SEC24D (SEC24 homolog D, COPII coat complex component) in Canis lupus

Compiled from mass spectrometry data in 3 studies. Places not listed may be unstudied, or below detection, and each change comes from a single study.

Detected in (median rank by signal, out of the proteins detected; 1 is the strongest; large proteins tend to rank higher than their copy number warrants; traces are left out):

- endothelial colony-forming cells — no. 1700 of 7200 (1 study)

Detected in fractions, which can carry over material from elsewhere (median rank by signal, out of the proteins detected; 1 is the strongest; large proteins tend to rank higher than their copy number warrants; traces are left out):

- dog uterine stromal cells, extracellular vesicles — no. 520 of 2200 (1 study)

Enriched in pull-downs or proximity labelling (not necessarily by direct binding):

- streptavidin pull-downs of APEX2 proximity-labelled proteins from MDCK-II cells; Pals1-APEX2-EGFP with H2O2 (0 min) vs no-peroxide control: quantified only in Pals1 0 min (n=3)